Danio rerio ruvbl2 (RuvB-like 2)

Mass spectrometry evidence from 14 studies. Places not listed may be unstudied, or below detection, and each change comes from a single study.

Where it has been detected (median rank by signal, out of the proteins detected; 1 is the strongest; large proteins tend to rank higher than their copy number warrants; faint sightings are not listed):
* larval trunk  rank 210 of 5700 (1 study)
* PAC2 cells  rank 220 of 6400 (1 study)
* retina  rank 100 of 1300 (1 study)
* sperm  rank 350 of 4700 (1 study)
* embryo  rank 610 of 5700 (2 studies, 440 to 780)
* testis  rank 370 of 1100 (1 study)
* larva  rank 700 of 3700 (2 studies, 590 to 810)
* endothelial cells  rank 570 of 2000 (1 study)
* brain  rank 400 of 800 (1 study)
* liver  rank 1300 of 5200 (1 study)
* atrium  rank 1500 of 5300 (1 study)
* ventricle  rank 1800 of 5000 (1 study)
* eye  rank 1600 of 2700 (1 study)

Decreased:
* whole eyes of adult zebrafish; bbs1 knockout vs wild type: 2.6× (n=4)
* zebrafish PAC2 embryonic cell line cultured cells; day 28 (late stationary phase) vs day 4 (early exponential phase): 1.7× (n=3)
* zebrafish PAC2 embryonic cell line cultured cells; day 18 (early stationary phase) vs day 7 (mid-exponential phase): 1.7× (n=3)